== MT-CO3 (Cytochrome c oxidase subunit 3) in Sus scrofa [Q35916] ==

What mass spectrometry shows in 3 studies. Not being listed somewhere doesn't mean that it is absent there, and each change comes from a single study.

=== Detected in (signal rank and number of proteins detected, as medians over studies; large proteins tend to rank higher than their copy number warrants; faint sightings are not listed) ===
- cecum  #35 of 3500 (1 study)
- stomach pylorus  #38 of 3000 (1 study)
- proximal colon  #120 of 3500 (1 study)
- longissimus dorsi muscle  #1100 of 5100 (1 study)
- duodenum  #960 of 3500 (1 study)
- jejunum  #1200 of 3500 (1 study)
- pancreatic ductal organoids  #4700 of 8300 (1 study)

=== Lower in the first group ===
- 6 months vs 0 months old, large-body Lijiang pigs [longissimus dorsi muscle of large-body Lijiang pigs]: 1.6× (n=3)
- 6 months vs 0 months old, small-body Lijiang pigs [longissimus dorsi muscle of small-body Lijiang pigs]: 2.6× (n=3)